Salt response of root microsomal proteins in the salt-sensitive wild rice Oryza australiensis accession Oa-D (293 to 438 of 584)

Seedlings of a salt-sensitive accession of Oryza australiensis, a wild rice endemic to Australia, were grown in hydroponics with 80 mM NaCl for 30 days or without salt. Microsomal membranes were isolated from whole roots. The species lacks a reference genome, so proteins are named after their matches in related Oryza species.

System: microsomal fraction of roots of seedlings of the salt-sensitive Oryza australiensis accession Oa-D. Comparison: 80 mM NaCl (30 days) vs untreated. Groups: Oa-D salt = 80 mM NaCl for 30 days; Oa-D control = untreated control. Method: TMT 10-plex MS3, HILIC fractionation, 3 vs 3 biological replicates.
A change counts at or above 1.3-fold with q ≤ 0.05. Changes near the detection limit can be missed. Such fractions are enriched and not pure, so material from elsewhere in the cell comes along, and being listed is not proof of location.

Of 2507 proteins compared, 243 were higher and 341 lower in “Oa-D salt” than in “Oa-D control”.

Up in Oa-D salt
{"id": "A0A0E0MCM2", "name": "ABC transporter C family member 13", "fold": "1.4x", "same_direction_in": "3/3"}
{"id": "A0A0E0HJ04", "name": "Major facilitator superfamily (MFS) profile domain-containing protein", "fold": "1.4x", "same_direction_in": "3/3"}
{"id": "A0A0E0DHY8", "name": "Glucose-6-phosphate 1-epimerase", "fold": "1.4x", "same_direction_in": "3/3"}
{"id": "A0A0E0L2H7", "name": "Alpha/beta hydrolase fold-3 domain-containing protein", "fold": "1.4x", "same_direction_in": "3/3"}
{"id": "A0A0E0MKY2", "name": "adenylate kinase", "fold": "1.4x", "same_direction_in": "3/3"}
{"id": "A0A0E0LB93", "name": "Protein kinase domain-containing protein", "fold": "1.4x", "same_direction_in": "3/3"}
{"id": "A0A0E0L292", "name": "chitinase", "fold": "1.4x", "same_direction_in": "3/3"}
{"id": "A0A0E0LFS0", "name": "Peptidase A1 domain-containing protein", "fold": "1.4x", "same_direction_in": "3/3"}
{"id": "I1P8X3", "name": "Protein DETOXIFICATION", "fold": "1.4x", "same_direction_in": "3/3"}
{"id": "A0A0D3FUL4", "name": "Enoyl reductase (ER) domain-containing protein", "fold": "1.4x", "same_direction_in": "3/3"}
{"id": "A0A0E0G7S1", "name": "beta-fructofuranosidase", "fold": "1.4x", "same_direction_in": "3/3"}
{"id": "ATPA", "name": "ATP synthase subunit alpha, mitochondrial", "fold": "1.4x", "same_direction_in": "3/3"}
{"id": "A0A0E0KSM3", "name": "Glutaredoxin domain-containing protein", "fold": "1.4x", "same_direction_in": "3/3"}
{"id": "A0A0D3F1V3", "name": "Amino acid transporter transmembrane domain-containing protein", "fold": "1.4x", "same_direction_in": "3/3"}
{"id": "A0A0D3G133", "name": "Protein kinase domain-containing protein", "fold": "1.4x", "same_direction_in": "3/3"}
{"id": "A0A0E0G3F6", "name": "DNA/RNA-binding protein Alba-like domain-containing protein", "fold": "1.4x", "same_direction_in": "3/3"}
{"id": "A0A0E0M8E8", "name": "Band 7 domain-containing protein", "fold": "1.4x", "same_direction_in": "3/3"}
{"id": "A0A0E0KB21", "name": "Purple acid phosphatase", "fold": "1.4x", "same_direction_in": "3/3"}
{"id": "A0A0E0JNG1", "name": "MDR-like ABC transporter", "fold": "1.4x", "same_direction_in": "3/3"}
{"id": "I1PYF6", "name": "Protein kinase domain-containing protein", "fold": "1.4x", "same_direction_in": "3/3"}
{"id": "OsI_26957", "name": "Uncharacterized protein", "fold": "1.4x", "same_direction_in": "3/3"}
{"id": "A0A0E0CCN1", "name": "C2 domain-containing protein", "fold": "1.4x", "same_direction_in": "3/3"}
{"id": "A0A0E0K731", "name": "Aquaporin", "fold": "1.4x", "same_direction_in": "3/3"}
{"id": "A0A0E0LK29", "name": "Aquaporin", "fold": "1.4x", "same_direction_in": "3/3"}
{"id": "OJ1113_A10.30-1", "name": "Protein DETOXIFICATION", "fold": "1.4x", "same_direction_in": "3/3"}
{"id": "A0A0E0GG52", "name": "CNNM transmembrane domain-containing protein", "fold": "1.4x", "same_direction_in": "3/3"}
{"id": "A0A0D3F8F9", "name": "Tonoplast intrinsic protein", "fold": "1.4x", "same_direction_in": "3/3"}
{"id": "OsI_29232", "name": "RING-type domain-containing protein", "fold": "1.4x", "same_direction_in": "3/3"}
{"id": "A0A0D3FCV0", "name": "Remorin C-terminal domain-containing protein", "fold": "1.4x", "same_direction_in": "3/3"}
{"id": "A0A0E0CCF3", "name": "Uncharacterized protein", "fold": "1.4x", "same_direction_in": "3/3"}
{"id": "A0A0E0JLC7", "name": "Neutral ceramidase", "fold": "1.4x", "same_direction_in": "3/3"}
{"id": "A0A0D3F9H7", "name": "monodehydroascorbate reductase (NADH)", "fold": "1.4x", "same_direction_in": "3/3"}
{"id": "A0A0E0K852", "name": "Protein kinase domain-containing protein", "fold": "1.4x", "same_direction_in": "3/3"}
{"id": "A0A0E0NNC6", "name": "1,3-beta-glucan synthase", "fold": "1.4x", "same_direction_in": "3/3"}
{"id": "A0A0E0LCM9", "name": "Acid phosphatase", "fold": "1.4x", "same_direction_in": "3/3"}
{"id": "A0A0D3G2P7", "name": "Tetraspanin", "fold": "1.4x", "same_direction_in": "3/3"}
{"id": "A0A0D3FTD1", "name": "Prostaglandin E synthase 2", "fold": "1.4x", "same_direction_in": "3/3"}
{"id": "Os04g0663100", "name": "Os04g0663100 protein", "fold": "1.4x", "same_direction_in": "3/3"}
{"id": "Os03g0291500", "name": "Asparagine synthetase [glutamine-hydrolyzing] 1", "fold": "1.4x", "same_direction_in": "3/3"}
{"id": "A0A0D3GM81", "name": "non-specific serine/threonine protein kinase", "fold": "1.4x", "same_direction_in": "3/3"}
{"id": "A0A0E0KTY8", "name": "SSD domain-containing protein", "fold": "1.4x", "same_direction_in": "3/3"}
{"id": "A0A0E0N282", "name": "Aminopeptidase NAALADL1", "fold": "1.4x", "same_direction_in": "3/3"}
{"id": "A0A0E0JRG7", "name": "Tubby-like F-box protein", "fold": "1.4x", "same_direction_in": "3/3"}
{"id": "A0A0E0IVU4", "name": "non-specific serine/threonine protein kinase", "fold": "1.4x", "same_direction_in": "3/3"}
{"id": "LOC127768861", "name": "Cupin type-1 domain-containing protein", "fold": "1.4x", "same_direction_in": "3/3"}
{"id": "A0A0E0KSW7", "name": "Aquaporin", "fold": "1.4x", "same_direction_in": "3/3"}
{"id": "A0A0D3FSG6", "name": "Cysteine synthase", "fold": "1.4x", "same_direction_in": "3/3"}
{"id": "A0A0E0CY72", "name": "Chorismate synthase", "fold": "1.4x", "same_direction_in": "3/3"}
{"id": "OsI_24560", "name": "pyridoxal 5'-phosphate synthase (glutamine hydrolyzing)", "fold": "1.4x", "same_direction_in": "3/3"}
{"id": "A0A0E0FU51", "name": "Peptidase M48 domain-containing protein", "fold": "1.4x", "same_direction_in": "3/3"}
{"id": "A0A0E0JKJ6", "name": "Uncharacterized protein", "fold": "1.4x", "same_direction_in": "3/3"}
{"id": "A0A0E0ECI7", "name": "Uncharacterized protein", "fold": "1.3x", "same_direction_in": "3/3"}
{"id": "A0A0E0GW39", "name": "Late embryogenesis abundant protein LEA-2 subgroup domain-containing protein", "fold": "1.3x", "same_direction_in": "3/3"}
{"id": "A0A0E0HUX9", "name": "HMA domain-containing protein", "fold": "1.3x", "same_direction_in": "3/3"}
{"id": "I1P9I3", "name": "EF-hand domain-containing protein", "fold": "1.3x", "same_direction_in": "3/3"}
{"id": "A0A0E0LS40", "name": "lactoylglutathione lyase", "fold": "1.3x", "same_direction_in": "3/3"}
{"id": "A0A0D3GAR6", "name": "3-deoxy-manno-octulosonate cytidylyltransferase", "fold": "1.3x", "same_direction_in": "3/3"}
{"id": "A0A0E0DTN5", "name": "Jacalin-type lectin domain-containing protein", "fold": "1.3x", "same_direction_in": "3/3"}
{"id": "A0A0E0MB33", "name": "Mitochondrial carnitine/acylcarnitine carrier-like protein", "fold": "1.3x", "same_direction_in": "3/3"}
{"id": "A0A0D3FYS3", "name": "P-type Cu(+) transporter", "fold": "1.3x", "same_direction_in": "3/3"}
{"id": "A0A0E0DM94", "name": "histidine kinase", "fold": "1.3x", "same_direction_in": "3/3"}
{"id": "A0A0E0L0Y9", "name": "Protein kinase domain-containing protein", "fold": "1.3x", "same_direction_in": "3/3"}
{"id": "A0A0E0JHB7", "name": "Aspartic proteinase", "fold": "1.3x", "same_direction_in": "3/3"}
{"id": "OsI_09824", "name": "1,3-beta-glucan synthase", "fold": "1.3x", "same_direction_in": "3/3"}
{"id": "A0A0E0K888", "name": "1,3-beta-glucan synthase", "fold": "1.3x", "same_direction_in": "3/3"}
{"id": "A0A0D3HLJ4", "name": "Serine hydroxymethyltransferase", "fold": "1.3x", "same_direction_in": "3/3"}
{"id": "A0A0E0NJY4", "name": "TBC1 domain family member 15", "fold": "1.3x", "same_direction_in": "3/3"}
{"id": "OsI_29960", "name": "Jacalin-type lectin domain-containing protein", "fold": "1.3x", "same_direction_in": "3/3"}
{"id": "A0A0D3FR98", "name": "non-specific protein-tyrosine kinase", "fold": "1.3x", "same_direction_in": "3/3"}
{"id": "A0A0E0LHQ9", "name": "Cell wall hydroxyproline-rich glycoprotein", "fold": "1.3x", "same_direction_in": "3/3"}
{"id": "A0A0D3HV11", "name": "SAM domain-containing protein", "fold": "1.3x", "same_direction_in": "3/3"}
{"id": "A0A0E0EUH7", "name": "non-specific serine/threonine protein kinase", "fold": "1.3x", "same_direction_in": "3/3"}
{"id": "A0A0E0IQI1", "name": "ATP synthase subunit gamma, mitochondrial", "fold": "1.3x", "same_direction_in": "3/3"}

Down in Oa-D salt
{"id": "A0A0E0CQM3", "name": "Fatty acid desaturase domain-containing protein", "fold": "1.5x", "same_direction_in": "3/3"}
{"id": "A0A0E0PC74", "name": "Uncharacterized protein", "fold": "1.5x", "same_direction_in": "3/3"}
{"id": "A0A0E0HA18", "name": "Uncharacterized protein", "fold": "1.5x", "same_direction_in": "3/3"}
{"id": "A0A0E0KYP2", "name": "J domain-containing protein", "fold": "1.5x", "same_direction_in": "3/3"}
{"id": "A0A0E0JNQ1", "name": "Reticulon-like protein", "fold": "1.5x", "same_direction_in": "3/3"}
{"id": "A0A0E0H6S5", "name": "NADPH--cytochrome P450 reductase", "fold": "1.5x", "same_direction_in": "3/3"}
{"id": "A0A0E0MAX8", "name": "Dynamin-related protein 1E", "fold": "1.5x", "same_direction_in": "3/3"}
{"id": "OsI_32563", "name": "RRM domain-containing protein", "fold": "1.5x", "same_direction_in": "3/3"}
{"id": "A0A0D3H8E4", "name": "Uncharacterized protein", "fold": "1.5x", "same_direction_in": "3/3"}
{"id": "A0A0D3GVF7", "name": "Nicalin", "fold": "1.5x", "same_direction_in": "3/3"}
{"id": "A0A0D3HK41", "name": "Tubulin alpha chain", "fold": "1.5x", "same_direction_in": "3/3"}
{"id": "A0A0E0KR52", "name": "Signal peptidase complex subunit 2", "fold": "1.5x", "same_direction_in": "3/3"}
{"id": "A0A0E0MQ95", "name": "Uncharacterized protein", "fold": "1.5x", "same_direction_in": "3/3"}
{"id": "A0A0E0GYV7", "name": "J domain-containing protein", "fold": "1.5x", "same_direction_in": "3/3"}
{"id": "OsI_19441", "name": "4-coumarate--CoA ligase", "fold": "1.5x", "same_direction_in": "3/3"}
{"id": "A0A0E0JMF3", "name": "60S ribosomal protein L37a", "fold": "1.5x", "same_direction_in": "3/3"}
{"id": "A0A0E0JQ25", "name": "non-specific serine/threonine protein kinase", "fold": "1.5x", "same_direction_in": "3/3"}
{"id": "A0A0D3END7", "name": "protein disulfide-isomerase", "fold": "1.5x", "same_direction_in": "3/3"}
{"id": "OsI_19463", "name": "Cytochrome P450 73A33", "fold": "1.5x", "same_direction_in": "3/3"}
{"id": "A0A0E0EAR8", "name": "60S ribosomal protein L44", "fold": "1.5x", "same_direction_in": "3/3"}
{"id": "A0A0D3F3X5", "name": "CTLH domain-containing protein", "fold": "1.5x", "same_direction_in": "3/3"}
{"id": "A0A0E0D3R9", "name": "SEC1 family transport protein SLY1", "fold": "1.5x", "same_direction_in": "3/3"}
{"id": "A0A0D3GJ69", "name": "ER membrane protein complex subunit 7 beta-sandwich domain-containing protein", "fold": "1.5x", "same_direction_in": "3/3"}
{"id": "A0A0E0JZE1", "name": "Translocation protein SEC62", "fold": "1.4x", "same_direction_in": "3/3"}
{"id": "LOC127766125", "name": "DEK-C domain-containing protein", "fold": "1.4x", "same_direction_in": "3/3"}
{"id": "A0A0D3FEN2", "name": "Eukaryotic translation initiation factor 3 subunit K", "fold": "1.4x", "same_direction_in": "3/3"}
{"id": "A0A0D3FP27", "name": "Uncharacterized protein", "fold": "1.4x", "same_direction_in": "3/3"}
{"id": "A0A0D3HJ84", "name": "Protein disulfide-isomerase", "fold": "1.4x", "same_direction_in": "3/3"}
{"id": "A0A0E0C3F4", "name": "RNA helicase", "fold": "1.4x", "same_direction_in": "3/3"}
{"id": "A0A0E0IKK0", "name": "Long-chain-alcohol oxidase", "fold": "1.4x", "same_direction_in": "3/3"}
{"id": "A0A0E0KQZ4", "name": "Uncharacterized protein", "fold": "1.4x", "same_direction_in": "3/3"}
{"id": "OsI_04877", "name": "Dolichyl-diphosphooligosaccharide--protein glycosyltransferase subunit 2", "fold": "1.4x", "same_direction_in": "3/3"}
{"id": "A0A0E0QL42", "name": "N-acyl-aliphatic-L-amino acid amidohydrolase", "fold": "1.4x", "same_direction_in": "3/3"}
{"id": "A0A0E0KVX6", "name": "Uncharacterized protein", "fold": "1.4x", "same_direction_in": "3/3"}
{"id": "A0A0E0KV98", "name": "UDP-glucose 4-epimerase", "fold": "1.4x", "same_direction_in": "3/3"}
{"id": "LOC127764085", "name": "CDP-diacylglycerol--inositol 3-phosphatidyltransferase", "fold": "1.4x", "same_direction_in": "3/3"}
{"id": "A0A0E0LI46", "name": "Glucose/Sorbosone dehydrogenase domain-containing protein", "fold": "1.4x", "same_direction_in": "3/3"}
{"id": "A0A0E0JHV3", "name": "S-adenosylmethionine synthase", "fold": "1.4x", "same_direction_in": "3/3"}
{"id": "A0A0E0KSB9", "name": "Endoglucanase", "fold": "1.4x", "same_direction_in": "3/3"}
{"id": "A0A0E0JKJ7", "name": "Band 7 domain-containing protein", "fold": "1.4x", "same_direction_in": "3/3"}
{"id": "A0A0E0JRF2", "name": "Glycosyltransferase", "fold": "1.4x", "same_direction_in": "3/3"}
{"id": "A0A0E0JW01", "name": "Tubulin beta chain", "fold": "1.4x", "same_direction_in": "3/3"}
{"id": "A0A0E0QEH7", "name": "Nitrate transporter", "fold": "1.4x", "same_direction_in": "3/3"}
{"id": "A0A0E0EI38", "name": "Uncharacterized protein", "fold": "1.4x", "same_direction_in": "3/3"}
{"id": "A0A0E0FD59", "name": "TMEM205-like domain-containing protein", "fold": "1.4x", "same_direction_in": "3/3"}
{"id": "A0A0D3GZS4", "name": "ABC transporter domain-containing protein", "fold": "1.4x", "same_direction_in": "3/3"}
{"id": "A0A0E0CYX1", "name": "P-type Ca(2+) transporter", "fold": "1.4x", "same_direction_in": "3/3"}
{"id": "A0A0E0HEY2", "name": "Uncharacterized protein", "fold": "1.4x", "same_direction_in": "3/3"}
{"id": "A0A0D3FGB2", "name": "serine C-palmitoyltransferase", "fold": "1.4x", "same_direction_in": "3/3"}
{"id": "A0A0E0MIE3", "name": "RHOMBOID-like protein", "fold": "1.4x", "same_direction_in": "3/3"}
{"id": "OsI_20658", "name": "dolichyl-diphosphooligosaccharide--protein glycotransferase", "fold": "1.4x", "same_direction_in": "3/3"}
{"id": "A0A0D3FFD4", "name": "Translocon Sec61/SecY plug domain-containing protein", "fold": "1.4x", "same_direction_in": "3/3"}
{"id": "A0A0E0JHI4", "name": "Carbohydrate-binding-like fold", "fold": "1.4x", "same_direction_in": "3/3"}
{"id": "A0A0E0MM01", "name": "Chloride channel protein", "fold": "1.4x", "same_direction_in": "3/3"}
{"id": "A0A0E0NS53", "name": "Transmembrane 9 superfamily member", "fold": "1.4x", "same_direction_in": "3/3"}
{"id": "A0A0E0JN25", "name": "Cytokinin riboside 5'-monophosphate phosphoribohydrolase", "fold": "1.4x", "same_direction_in": "3/3"}
{"id": "A0A0E0KV23", "name": "EGF-like domain-containing protein", "fold": "1.4x", "same_direction_in": "3/3"}
{"id": "A0A0E0LXV1", "name": "Transmembrane 9 superfamily member", "fold": "1.4x", "same_direction_in": "3/3"}
{"id": "P0684C02.23-1", "name": "Os01g0794800 protein", "fold": "1.4x", "same_direction_in": "3/3"}
{"id": "A0A0D3HJX7", "name": "O-methyltransferase domain-containing protein", "fold": "1.4x", "same_direction_in": "3/3"}
{"id": "A0A0E0FC62", "name": "Aminopeptidase", "fold": "1.4x", "same_direction_in": "3/3"}
{"id": "A0A0D3ETZ9", "name": "Protein kinase domain-containing protein", "fold": "1.4x", "same_direction_in": "3/3"}
{"id": "A0A0E0QCA5", "name": "UDP-N-acetylglucosamine--dolichyl-phosphate N-acetylglucosaminephosphotransferase", "fold": "1.4x", "same_direction_in": "3/3"}
{"id": "A0A0E0DIJ2", "name": "RRM domain-containing protein", "fold": "1.4x", "same_direction_in": "3/3"}
{"id": "A0A0E0FI21", "name": "MPN domain-containing protein", "fold": "1.4x", "same_direction_in": "3/3"}
{"id": "A0A0E0JEJ9", "name": "NAB domain-containing protein", "fold": "1.4x", "same_direction_in": "3/3"}
{"id": "A0A0E0MKU2", "name": "Enoyl reductase (ER) domain-containing protein", "fold": "1.4x", "same_direction_in": "3/3"}
{"id": "A0A0E0K5L0", "name": "Nucleolar protein 56", "fold": "1.4x", "same_direction_in": "3/3"}
{"id": "A0A0E0K211", "name": "Glyceraldehyde-3-phosphate dehydrogenase", "fold": "1.4x", "same_direction_in": "3/3"}
{"id": "A0A0E0JT59", "name": "serine C-palmitoyltransferase", "fold": "1.4x", "same_direction_in": "3/3"}
{"id": "A0A0E0HC62", "name": "Dolichyl-diphosphooligosaccharide--protein glycosyltransferase subunit 1", "fold": "1.4x", "same_direction_in": "3/3"}
{"id": "A0A0E0JSX2", "name": "Mannosyl-oligosaccharide glucosidase", "fold": "1.4x", "same_direction_in": "3/3"}
{"id": "A0A0E0JSK7", "name": "Dolichyl-diphosphooligosaccharide--protein glycosyltransferase subunit 2", "fold": "1.4x", "same_direction_in": "3/3"}